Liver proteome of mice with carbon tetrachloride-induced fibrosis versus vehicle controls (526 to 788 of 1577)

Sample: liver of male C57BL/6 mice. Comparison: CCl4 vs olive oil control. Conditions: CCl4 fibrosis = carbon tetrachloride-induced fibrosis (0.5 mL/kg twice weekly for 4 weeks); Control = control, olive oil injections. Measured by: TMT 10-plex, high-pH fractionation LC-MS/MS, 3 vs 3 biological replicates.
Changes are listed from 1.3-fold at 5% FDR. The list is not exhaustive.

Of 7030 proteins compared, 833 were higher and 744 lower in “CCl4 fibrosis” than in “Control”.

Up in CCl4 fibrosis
symbol	name	fold
Wipf1	WAS/WASL-interacting protein family member 1	1.8×
Dnajc10	DnaJ homolog subfamily C member 10	1.8×
Nucb2	Nucleobindin-2	1.8×
Ptgis	Prostacyclin synthase	1.8×
Ezr	Ezrin	1.8×
Bgn	Biglycan	1.8×
Amot	Angiomotin	1.8×
Lbp	Lipopolysaccharide-binding protein	1.8×
Cd68	Macrosialin	1.8×
Nradd	Death domain-containing membrane protein NRADD	1.8×
Ppl	Periplakin	1.7×
Anxa3	Annexin A3	1.7×
Cfp	Properdin	1.7×
Myh10	Myosin-10	1.7×
Fbn2	Fibrillin-2	1.7×
Rpa1	Replication protein A 70 kDa DNA-binding subunit	1.7×
Ifi204	Interferon-activable protein 204	1.7×
Dynlt1	Dynein light chain Tctex-type 1	1.7×
Hk2	Hexokinase-2	1.7×
Nenf	Neudesin	1.7×
Rbbp7	Histone-binding protein RBBP7	1.7×
Stk39	STE20/SPS1-related proline-alanine-rich protein kinase	1.7×
Syk	Tyrosine-protein kinase SYK	1.7×
Itgav	Integrin alpha-V	1.7×
Camp	Cathelicidin antimicrobial peptide	1.7×
Tmem263	Transmembrane protein 263	1.7×
Angptl4	Angiopoietin-related protein 4	1.7×
Vcam1	Vascular cell adhesion protein 1	1.7×
Ppp1r9b	Neurabin-2	1.7×
Fabp7	Fatty acid-binding protein, brain	1.7×
Rfc4	Replication factor C subunit 4	1.7×
Gpx3	Glutathione peroxidase 3	1.7×
Chek2	Serine/threonine-protein kinase Chk2	1.7×
Lbh	Protein LBH	1.7×
Ptprc	Receptor-type tyrosine-protein phosphatase C	1.7×
Cd5l	CD5 antigen-like	1.7×
Cygb	Cytoglobin	1.7×
Flvcr2	Choline/ethanolamine transporter FLVCR2	1.7×
Tgm2	Protein-glutamine gamma-glutamyltransferase 2	1.7×
Cd84	SLAM family member 5	1.7×
Clec12a	C-type lectin domain family 12 member A	1.7×
Tmem165	Putative divalent cation/proton antiporter TMEM165	1.7×
Tmem176a	Transmembrane protein 176A	1.7×
Hgf	Hepatocyte growth factor	1.7×
Ca1	Carbonic anhydrase 1	1.7×
Rgs10	Regulator of G-protein signaling 10	1.7×
Lyz2/Lyz1	Lysozyme C-2	1.7×
Hamp/Hamp2	Hepcidin	1.7×
Mki67	Proliferation marker protein Ki-67	1.7×
Ptk7	Inactive tyrosine-protein kinase 7	1.7×
Lum	Lumican	1.7×
Elmo1	Engulfment and cell motility protein 1	1.7×
App	Amyloid-beta precursor protein	1.7×
S100a11	Protein S100-A11	1.7×
Setdb1	Histone-lysine N-methyltransferase SETDB1	1.7×
Ambp	Protein AMBP	1.7×
Pold1	DNA polymerase delta catalytic subunit	1.7×
Ak1	Adenylate kinase isoenzyme 1	1.7×
Prag1	Inactive tyrosine-protein kinase PRAG1	1.7×
Ppp1r18	Phostensin	1.7×
Rpa2	Replication protein A 32 kDa subunit	1.7×
Tnfaip8l2	Tumor necrosis factor alpha-induced protein 8-like protein 2	1.7×
Fes	Tyrosine-protein kinase Fes/Fps	1.7×
Plgrkt	Plasminogen receptor (KT)	1.7×
Tyms	Thymidylate synthase	1.7×
Rps6ka3	Ribosomal protein S6 kinase alpha-3	1.7×
Abr	Active breakpoint cluster region-related protein	1.7×
Col1a1	Collagen alpha-1(I) chain	1.7×
Tnfaip8	Tumor necrosis factor alpha-induced protein 8	1.7×
P10404	MLV-related proviral Env polyprotein	1.7×
Trim24	Transcription intermediary factor 1-alpha	1.7×
Cbx5	Chromobox protein homolog 5	1.7×
Dnmt1	DNA (cytosine-5)-methyltransferase 1	1.7×
Ptma	Prothymosin alpha	1.7×
Ncf4	Neutrophil cytosol factor 4	1.7×
C1qa	Complement C1q subcomponent subunit A	1.7×
Rtn4	Reticulon-4	1.7×
Pycr2/Pycr1	Pyrroline-5-carboxylate reductase 2	1.7×
Ctps1	CTP synthase 1	1.7×
Nasp	Nuclear autoantigenic sperm protein	1.7×
Tmed3	Transmembrane emp24 domain-containing protein 3	1.7×
Cyrib	CYFIP-related Rac1 interactor B	1.6×
Hmgn2	Non-histone chromosomal protein HMG-17	1.6×
Tpd52	Tumor protein D52	1.6×
Itgax	Integrin alpha-X	1.6×
Glt8d1	Glycosyltransferase 8 domain-containing protein 1	1.6×
Ehd4	EH domain-containing protein 4	1.6×
Aldh1b1	Aldehyde dehydrogenase X, mitochondrial	1.6×
Cstb	Cystatin-B	1.6×
Psph	Phosphoserine phosphatase	1.6×
Gpr39	G-protein coupled receptor 39	1.6×
Arhgef2	Rho guanine nucleotide exchange factor 2	1.6×
Sh3bp1	SH3 domain-binding protein 1	1.6×
Cd36	Platelet glycoprotein 4	1.6×
Mxra7	Matrix-remodeling-associated protein 7	1.6×
Rbp1	Retinol-binding protein 1	1.6×
Ank1	Ankyrin-1	1.6×
Znf513	Zinc finger protein 513	1.6×
Col1a2	Collagen alpha-2(I) chain	1.6×
Aif1	Allograft inflammatory factor 1	1.6×
Fermt3	Fermitin family homolog 3	1.6×
Cd9	CD9 antigen	1.6×
Nav1	Neuron navigator 1	1.6×
Robo1	Roundabout homolog 1	1.6×
Ndc1	Nucleoporin NDC1	1.6×
Pmm1	Phosphomannomutase 1	1.6×
Arhgdib	Rho GDP-dissociation inhibitor 2	1.6×
Smpd3	Sphingomyelin phosphodiesterase 3	1.6×
Wls	Protein wntless homolog	1.6×
Scamp2	Secretory carrier-associated membrane protein 2	1.6×
Hk3	Hexokinase-3	1.6×
Haus7	HAUS augmin-like complex subunit 7	1.6×
G6pdx	Glucose-6-phosphate 1-dehydrogenase X	1.6×
Pold2	DNA polymerase delta subunit 2	1.6×
Ncf2	Neutrophil cytosol factor 2	1.6×
Gstm3	Glutathione S-transferase Mu 3	1.6×
Myo5a	Unconventional myosin-Va	1.6×
Cyba	Cytochrome b-245 light chain	1.6×
Fcer1g	High affinity immunoglobulin epsilon receptor subunit gamma	1.6×
Efemp1	EGF-containing fibulin-like extracellular matrix protein 1	1.6×
Snca/Sncb	Alpha-synuclein	1.6×
Lgals3bp	Galectin-3-binding protein	1.6×
Twf2	Twinfilin-2	1.6×
Tmpo	Lamina-associated polypeptide 2, isoforms alpha/zeta	1.6×
Cbx6	Chromobox protein homolog 6	1.6×
Q8C3W1	Uncharacterized protein C1orf198 homolog	1.6×
Fbln5	Fibulin-5	1.6×
Plcg2	1-phosphatidylinositol 4,5-bisphosphate phosphodiesterase gamma-2	1.6×
Bco1	Beta,beta-carotene 15,15'-dioxygenase	1.6×
Myl12b	Myosin regulatory light chain 12B	1.6×
H2ax	Histone H2AX	1.6×

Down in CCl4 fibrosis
symbol	protein name	fold
Prdx5	Peroxiredoxin-5, mitochondrial	1.5×
Nqo2	Ribosyldihydronicotinamide dehydrogenase [quinone]	1.5×
Gnmt	Glycine N-methyltransferase	1.5×
Asgr1	Asialoglycoprotein receptor 1	1.5×
Nadk2	NAD kinase 2, mitochondrial	1.5×
Akr1c13	Aldo-keto reductase family 1 member C13	1.5×
Mavs	Mitochondrial antiviral-signaling protein	1.5×
Acsm3	Acyl-coenzyme A synthetase ACSM3, mitochondrial	1.5×
Gstk1	Glutathione S-transferase kappa 1	1.5×
Mmab	Corrinoid adenosyltransferase MMAB	1.5×
Slc47a1	Multidrug and toxin extrusion protein 1	1.5×
Scrn2	Secernin-2	1.5×
Pon1	Serum paraoxonase/arylesterase 1	1.5×
Ces1e	Carboxylesterase 1E	1.5×
Abcb11	Bile salt export pump	1.5×
Acp5	Tartrate-resistant acid phosphatase type 5	1.5×
Aldh7a1	Alpha-aminoadipic semialdehyde dehydrogenase	1.5×
Farp2	FERM, ARHGEF and pleckstrin domain-containing protein 2	1.5×
Nipsnap3b	Protein NipSnap homolog 3B	1.5×
Qdpr	Dihydropteridine reductase	1.5×
Rmdn2	Regulator of microtubule dynamics protein 2	1.5×
Sdhaf2	Succinate dehydrogenase assembly factor 2, mitochondrial	1.5×
Mfsd3	Major facilitator superfamily domain-containing protein 3	1.5×
Slc25a42	Mitochondrial coenzyme A transporter SLC25A42	1.5×
Abhd11	sn-1-specific diacylglycerol lipase ABHD11	1.5×
Slc8a1	Sodium/calcium exchanger 1	1.5×
Nfix	Nuclear factor 1 X-type	1.5×
Phkb	Phosphorylase b kinase regulatory subunit beta	1.5×
Prkab2	5'-AMP-activated protein kinase subunit beta-2	1.5×
Akr1a1	Aldo-keto reductase family 1 member A1	1.5×
Gjb1	Gap junction beta-1 protein	1.5×
Agxt	Alanine--glyoxylate aminotransferase	1.5×
Eps8l2	Epidermal growth factor receptor kinase substrate 8-like protein 2	1.5×
Hsd3b7	3 beta-hydroxysteroid dehydrogenase type 7	1.5×
Rdx	Radixin	1.5×
L2hgdh	L-2-hydroxyglutarate dehydrogenase, mitochondrial	1.5×
Abat	4-aminobutyrate aminotransferase, mitochondrial	1.5×
Dpy19l3	Protein C-mannosyl-transferase DPY19L3	1.5×
Glyat	Glycine N-acyltransferase	1.5×
Hpgd	15-hydroxyprostaglandin dehydrogenase [NAD(+)]	1.5×
Atp5pd	ATP synthase peripheral stalk subunit d, mitochondrial	1.5×
Pxmp2	Peroxisomal membrane protein 2	1.5×
Mmut	Methylmalonyl-CoA mutase, mitochondrial	1.5×
Pde8b	High affinity cAMP-specific and IBMX-insensitive 3',5'-cyclic phosphodiesterase 8B	1.5×
Acadsb	Short/branched chain specific acyl-CoA dehydrogenase, mitochondrial	1.5×
Selenoo	Protein adenylyltransferase SelO, mitochondrial	1.5×
Agpat2	1-acyl-sn-glycerol-3-phosphate acyltransferase beta	1.5×
Slc30a10	Calcium/manganese antiporter SLC30A10	1.5×
Agxt2	Alanine--glyoxylate aminotransferase 2, mitochondrial	1.5×
Gcdh	Glutaryl-CoA dehydrogenase, mitochondrial	1.5×
Gphn	Gephyrin	1.5×
Pacsin3	Protein kinase C and casein kinase II substrate protein 3	1.5×
Rbks	Ribokinase	1.5×
Rnf139	E3 ubiquitin-protein ligase RNF139	1.5×
Pllp	Plasmolipin	1.5×
Mt-Cyb	Cytochrome b	1.5×
Timm9	Mitochondrial import inner membrane translocase subunit Tim9	1.5×
Phlda1	Pleckstrin homology-like domain family A member 1	1.5×
Mogs	Mannosyl-oligosaccharide glucosidase	1.5×
Sec14l4	SEC14-like protein 4	1.5×
Nhp2	H/ACA ribonucleoprotein complex subunit 2	1.5×
Nit2	Omega-amidase NIT2	1.5×
Atp5mg	ATP synthase F(0) complex subunit g, mitochondrial	1.5×
Acsf2	Medium-chain acyl-CoA ligase ACSF2, mitochondrial	1.5×
Med12	Mediator of RNA polymerase II transcription subunit 12	1.5×
Cyb5d2	Neuferricin	1.5×
Hal	Histidine ammonia-lyase	1.5×
Dlat	Dihydrolipoyllysine-residue acetyltransferase component of pyruvate dehydrogenase complex, mitochondrial	1.5×
Hpn	Serine protease hepsin	1.5×
Pah	Phenylalanine-4-hydroxylase	1.5×
Baat	Bile acid-CoA:amino acid N-acyltransferase	1.5×
Isoc2b	Isochorismatase domain-containing protein 2B	1.5×
Galt	Galactose-1-phosphate uridylyltransferase	1.5×
Ndufaf3	NADH dehydrogenase [ubiquinone] 1 alpha subcomplex assembly factor 3	1.5×
Acat2	Acetyl-CoA acetyltransferase, cytosolic	1.5×
Btd	Biotinidase	1.5×
Gulo	L-gulonolactone oxidase	1.5×
Chpt1	Cholinephosphotransferase 1	1.5×
Slco2b1	Solute carrier organic anion transporter family member 2B1	1.5×
Aco1	Cytoplasmic aconitate hydratase	1.5×
Ivd	Isovaleryl-CoA dehydrogenase, mitochondrial	1.5×
Alad	Delta-aminolevulinic acid dehydratase	1.5×
Letm1	Mitochondrial proton/calcium exchanger protein	1.5×
Mfn2	Mitofusin-2	1.5×
Nars2	Asparaginyl-tRNA synthetase	1.5×
Ak3	GTP:AMP phosphotransferase AK3, mitochondrial	1.5×
Aldh8a1	2-aminomuconic semialdehyde dehydrogenase	1.5×
Hoga1	4-hydroxy-2-oxoglutarate aldolase, mitochondrial	1.5×
Slc10a1	Hepatic sodium/bile acid cotransporter	1.5×
Timd4	T-cell immunoglobulin and mucin domain-containing protein 4	1.5×
Dnaja4	DnaJ homolog subfamily A member 4	1.5×
Sdc4	Syndecan-4	1.5×
Nudt6	Nucleoside diphosphate-linked moiety X motif 6	1.5×
Ahcyl2	Putative adenosylhomocysteinase 3	1.5×
Kyat3	Kynurenine--oxoglutarate transaminase 3	1.5×
Dop1a	Protein DOP1A	1.5×
Adss1	Adenylosuccinate synthetase isozyme 1	1.5×
Sod2	Superoxide dismutase [Mn], mitochondrial	1.5×
Clmn	Calmin	1.5×
Myoz1	Myozenin-1	1.5×
Nup210	Nuclear pore membrane glycoprotein 210	1.5×
Aadac	Arylacetamide deacetylase	1.5×
Rdh7	Retinol dehydrogenase 7	1.5×
Ptprf	Receptor-type tyrosine-protein phosphatase F	1.5×
Acad8	Isobutyryl-CoA dehydrogenase, mitochondrial	1.5×
Cmah	Cytidine monophosphate-N-acetylneuraminic acid hydroxylase	1.5×
Ndufaf1	Complex I intermediate-associated protein 30, mitochondrial	1.5×
Mthfd1	C-1-tetrahydrofolate synthase, cytoplasmic	1.5×
Apoo	MICOS complex subunit Mic26	1.5×
Fahd2a	Oxaloacetate tautomerase Fahd2a, mitochondrial	1.5×
Hibch	3-hydroxyisobutyryl-CoA hydrolase, mitochondrial	1.5×
Gls2	Glutaminase liver isoform, mitochondrial	1.5×
Oxld1	Oxidoreductase-like domain-containing protein 1	1.5×
Ecsit	Evolutionarily conserved signaling intermediate in Toll pathway, mitochondrial	1.5×
Pigr	Polymeric immunoglobulin receptor	1.5×
Scrn3	Secernin-3	1.5×
Tpp2	Tripeptidyl-peptidase 2	1.5×
Stard4	StAR-related lipid transfer protein 4	1.5×
Atp5f1b	ATP synthase F(1) complex catalytic subunit beta, mitochondrial	1.5×
Mcts1	Malignant T-cell-amplified sequence 1	1.5×
Enpp4	Bis(5'-adenosyl)-triphosphatase enpp4	1.4×
Acaa1a	3-ketoacyl-CoA thiolase A, peroxisomal	1.4×
Proc	Vitamin K-dependent protein C	1.4×
Ppm1l	Protein phosphatase 1L	1.4×
Hibadh	3-hydroxyisobutyrate dehydrogenase, mitochondrial	1.4×
Pdk1	[Pyruvate dehydrogenase (acetyl-transferring)] kinase isozyme 1, mitochondrial	1.4×
Gbe1	1,4-alpha-glucan-branching enzyme	1.4×
Fggy	FGGY carbohydrate kinase domain-containing protein	1.4×
Asl	Argininosuccinate lyase	1.4×
C8b	Complement component C8 beta chain	1.4×
Aldh9a1	4-trimethylaminobutyraldehyde dehydrogenase	1.4×
Gstt1	Glutathione S-transferase theta-1	1.4×